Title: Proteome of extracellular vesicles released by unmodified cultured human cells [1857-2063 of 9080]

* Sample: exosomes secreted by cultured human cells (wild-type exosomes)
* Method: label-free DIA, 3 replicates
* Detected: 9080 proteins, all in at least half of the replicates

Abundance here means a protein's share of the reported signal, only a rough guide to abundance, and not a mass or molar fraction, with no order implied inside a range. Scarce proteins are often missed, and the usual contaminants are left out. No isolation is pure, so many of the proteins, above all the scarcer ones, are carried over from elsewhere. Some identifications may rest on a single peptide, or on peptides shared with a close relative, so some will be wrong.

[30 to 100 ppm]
* ABI1, Abl interactor 1
* ACTR3B, Actin-related protein 3B
* ADK, Adenosine kinase
* AHCYL1, S-adenosylhomocysteine hydrolase-like protein 1
* ANKHD1, Ankyrin repeat and KH domain-containing protein 1
* ANKZF1, tRNA endonuclease ANKZF1
* ARHGDIA, Rho GDP-dissociation inhibitor 1
* ARIH1, E3 ubiquitin-protein ligase ARIH1
* ASMTL, Probable bifunctional dTTP/UTP pyrophosphatase/methyltransferase protein
* ATF6B, Cyclic AMP-dependent transcription factor ATF-6 beta
* B2M, Beta-2-microglobulin
* BANF1, Barrier-to-autointegration factor
* BCAS3, BCAS3 microtubule associated cell migration factor
* BOP1, Ribosome biogenesis protein BOP1
* BPTF, Nucleosome-remodeling factor subunit BPTF
* BTF3, Transcription factor BTF3
* C1QTNF4, Complement C1q tumor necrosis factor-related protein 4
* CACNA2D1, Voltage-dependent calcium channel subunit alpha-2/delta-1
* CALR, Calreticulin
* CAND2, Cullin-associated NEDD8-dissociated protein 2
* CAPN7, Calpain-7
* CARS1, Cysteine--tRNA ligase, cytoplasmic
* CC2D1A, Coiled-coil and C2 domain-containing protein 1A
* CCBE1, Collagen and calcium-binding EGF domain-containing protein 1
* CDC73, Parafibromin
* CDHR1, Cadherin-related family member 1
* CDK9, Cyclin-dependent kinase 9
* CHM, Rab proteins geranylgeranyltransferase component A 1
* CLP1, Polyribonucleotide 5'-hydroxyl-kinase Clp1
* CMBL, Carboxymethylenebutenolidase homolog
* CNOT6L, CCR4-NOT transcription complex subunit 6-like
* COASY, Bifunctional coenzyme A synthase
* COG8, Conserved oligomeric Golgi complex subunit 8
* COL5A1, Collagen alpha-1(V) chain
* COMMD2, COMM domain-containing protein 2
* COPZ1, Coatomer subunit zeta-1
* CPSF7, Cleavage and polyadenylation specificity factor subunit 7
* CSTF2, Cleavage stimulation factor subunit 2
* CTNNB1, Catenin beta-1
* CTSD, Cathepsin D
* CYRIB, CYFIP-related Rac1 interactor B
* DAG1, Dystroglycan 1
* DBR1, Lariat debranching enzyme
* DCK, Deoxycytidine kinase
* DDX39A, ATP-dependent RNA helicase DDX39A
* DNMT1, DNA (cytosine-5)-methyltransferase 1
* DPF2, Zinc finger protein ubi-d4
* DSP, Desmoplakin
* DYNC1I2, Cytoplasmic dynein 1 intermediate chain 2
* EEA1, Early endosome antigen 1
* EIF1AX, Eukaryotic translation initiation factor 1A, X-chromosomal
* EIF5B, Eukaryotic translation initiation factor 5B
* ENO2, Gamma-enolase
* ERGIC1, Endoplasmic reticulum-Golgi intermediate compartment protein 1
* EXOC6, Exocyst complex component 6
* EXOC8, Exocyst complex component 8
* EXOSC4, Exosome complex component RRP41
* FAM114A2, Protein FAM114A2
* FAM120B, Constitutive coactivator of peroxisome proliferator-activated receptor gamma
* FBXO22, F-box only protein 22
* FBXO9, F-box only protein 9
* FKBP15, FK506-binding protein 15
* FKBP1A, Peptidyl-prolyl cis-trans isomerase FKBP1A
* FNTA, Protein farnesyltransferase/geranylgeranyltransferase type-1 subunit alpha
* GDF6, Growth/differentiation factor 6
* GEMIN2, Gem-associated protein 2
* GEMIN4, Gem-associated protein 4
* GET4, Golgi to ER traffic protein 4 homolog
* GGA2, ADP-ribosylation factor-binding protein GGA2
* GLIPR2, Golgi-associated plant pathogenesis-related protein 1
* GOLGB1, Golgin subfamily B member 1
* GOPC, Golgi-associated PDZ and coiled-coil motif-containing protein
* GPRASP2, G-protein coupled receptor-associated sorting protein 2
* GSK3A, Glycogen synthase kinase-3 alpha
* HAUS8, HAUS augmin-like complex subunit 8
* HDDC2, 5'-deoxynucleotidase HDDC2
* HEATR1, HEAT repeat-containing protein 1
* HELZ, Probable helicase with zinc finger domain
* HEXB, Beta-hexosaminidase subunit beta
* HIP1R, Huntingtin-interacting protein 1-related protein
* HNRNPA3, Heterogeneous nuclear ribonucleoprotein A3
* HSD17B4, Peroxisomal multifunctional enzyme type 2
* IFT56, Intraflagellar transport protein 56
* IFT74, Intraflagellar transport protein 74 homolog
* IPO13, Importin-13
* IQGAP2, Ras GTPase-activating-like protein IQGAP2
* IREB2, Iron-responsive element-binding protein 2
* IRGQ, Immunity-related GTPase family Q protein
* ITGA3, Integrin alpha-3
* ITGA6, Integrin alpha-6
* ITM2C, Integral membrane protein 2C
* KDM2A, Lysine-specific demethylase 2A
* KYAT3, Kynurenine--oxoglutarate transaminase 3
* LRP5, Low-density lipoprotein receptor-related protein 5
* LRRC1, Leucine-rich repeat-containing protein 1
* LSM4, U6 snRNA-associated Sm-like protein LSm4
* LTN1, E3 ubiquitin-protein ligase listerin
* MANBA, Beta-mannosidase
* MAP1A, Microtubule-associated protein 1A
* MAP3K4, Mitogen-activated protein kinase kinase kinase 4
* METTL16, RNA N(6)-adenosine-methyltransferase METTL16
* MICAL3, [F-actin]-monooxygenase MICAL3
* MIOS, GATOR2 complex protein MIOS
* MSTO1, Protein misato homolog 1
* NAA25, N-alpha-acetyltransferase 25, NatB auxiliary subunit
* NBN, Nibrin
* NCAPG2, Condensin-2 complex subunit G2
* NCDN, Neurochondrin
* NCR3LG1, Natural cytotoxicity triggering receptor 3 ligand 1
* NECTIN2, Nectin-2
* NELFB, Negative elongation factor B
* NMT1, Glycylpeptide N-tetradecanoyltransferase 1
* NOL9, Polynucleotide 5'-hydroxyl-kinase NOL9
* NT5DC1, 5'-nucleotidase domain-containing protein 1
* NUP133, Nuclear pore complex protein Nup133
* NUP160, Nuclear pore complex protein Nup160
* NUP37, Nucleoporin Nup37
* NUP43, Nucleoporin Nup43
* OGFR, Opioid growth factor receptor
* OSGEP, tRNA N6-adenosine threonylcarbamoyltransferase
* OSTF1, Osteoclast-stimulating factor 1
* OTULIN, Ubiquitin thioesterase otulin
* PACS1, Phosphofurin acidic cluster sorting protein 1
* PAF1, RNA polymerase II-associated factor 1 homolog
* PCDH18, Protocadherin-18
* PCID2, PCI domain-containing protein 2
* PDCD4, Programmed cell death protein 4
* PDGFRL, Platelet-derived growth factor receptor-like protein
* PEBP1, Phosphatidylethanolamine-binding protein 1
* PHB1, Prohibitin 1
* PIK3R2, Phosphatidylinositol 3-kinase regulatory subunit beta
* PIPSL, Putative PIP5K1A and PSMD4-like protein
* PLA2G4A, Cytosolic phospholipase A2
* PLAT, Tissue-type plasminogen activator
* PLOD3, Multifunctional procollagen lysine hydroxylase and glycosyltransferase LH3
* PNN, Pinin
* POLA2, DNA polymerase alpha subunit B
* POLR1B, DNA-directed RNA polymerase I subunit RPA2
* POLR2G, DNA-directed RNA polymerase II subunit RPB7
* POLR3F, DNA-directed RNA polymerase III subunit RPC6
* POMP, Proteasome maturation protein
* PPP2R1B, Serine/threonine-protein phosphatase 2A 65 kDa regulatory subunit A beta isoform
* PPP2R5E, Serine/threonine-protein phosphatase 2A 56 kDa regulatory subunit epsilon isoform
* PPP6R3, Serine/threonine-protein phosphatase 6 regulatory subunit 3
* PRIM1, DNA primase small subunit
* PRKAG1, 5'-AMP-activated protein kinase subunit gamma-1
* PRKCA, Protein kinase C alpha type
* PRPF31, U4/U6 small nuclear ribonucleoprotein Prp31
* PSMB9, Proteasome subunit beta type-9
* PTPRS, Receptor-type tyrosine-protein phosphatase S
* PVR, Poliovirus receptor
* PWP1, Periodic tryptophan protein 1 homolog
* PYGB, Glycogen phosphorylase, brain form
* QSOX2, Sulfhydryl oxidase 2
* RAB3GAP1, Rab3 GTPase-activating protein catalytic subunit
* RABEP1, Rab GTPase-binding effector protein 1
* RABGAP1L, Rab GTPase-activating protein 1-like
* RADX, RPA-related protein RADX
* RB1CC1, RB1-inducible coiled-coil protein 1
* RBSN, Rabenosyn-5
* RHEB, GTP-binding protein Rheb
* SAFB2, Scaffold attachment factor B2
* SAMD9, Sterile alpha motif domain-containing protein 9
* SAR1A, Small COPII coat GTPase SAR1A
* SBNO2, Protein strawberry notch homolog 2
* SCRN1, Secernin-1
* SECTM1, Secreted and transmembrane protein 1
* SERPINB6, Serpin B6
* SERPINH1, Serpin H1
* SHCBP1, SHC SH2 domain-binding protein 1
* SHMT2, Serine hydroxymethyltransferase, mitochondrial
* SIN3A, Paired amphipathic helix protein Sin3a
* SLC4A7, Sodium bicarbonate cotransporter 3
* SLC5A3, Sodium/myo-inositol cotransporter
* SNX18, Sorting nexin-18
* SRSF11, Serine/arginine-rich splicing factor 11
* SRSF9, Serine/arginine-rich splicing factor 9
* STAU1, Double-stranded RNA-binding protein Staufen homolog 1
* STRBP, Spermatid perinuclear RNA-binding protein
* STXBP2, Syntaxin-binding protein 2
* SUMO2, Small ubiquitin-related modifier 2
* SUPT4H1, Transcription elongation factor SPT4
* TCERG1, Transcription elongation regulator 1
* TEX10, Testis-expressed protein 10
* TGS1, Trimethylguanosine synthase
* THADA, tRNA (32-2'-O)-methyltransferase regulator THADA
* THUMPD3, tRNA (guanine(6)-N(2))-methyltransferase THUMP3
* TMED5, Transmembrane emp24 domain-containing protein 5
* TNIK, TRAF2 and NCK-interacting protein kinase
* TTC28, Tetratricopeptide repeat protein 28
* TTC5, Tetratricopeptide repeat protein 5
* UBR2, E3 ubiquitin-protein ligase UBR2
* UCKL1, Uridine-cytidine kinase-like 1
* URI1, Unconventional prefoldin RPB5 interactor 1
* USP48, Ubiquitin carboxyl-terminal hydrolase 48
* VPS13C, Intermembrane lipid transfer protein VPS13C
* VPS37D, Vacuolar protein sorting-associated protein 37D
* WARS1, Tryptophan--tRNA ligase, cytoplasmic
* WDCP, WD repeat and coiled-coil-containing protein
* WDFY1, WD repeat and FYVE domain-containing protein 1
* WDHD1, WD repeat and HMG-box DNA-binding protein 1
* WDR11, WD repeat-containing protein 11
* WDR48, WD repeat-containing protein 48
* WDR5, WD repeat-containing protein 5
* WRNIP1, ATPase WRNIP1
* XRCC1, DNA repair protein XRCC1
* ZC3HAV1, Zinc finger CCCH-type antiviral protein 1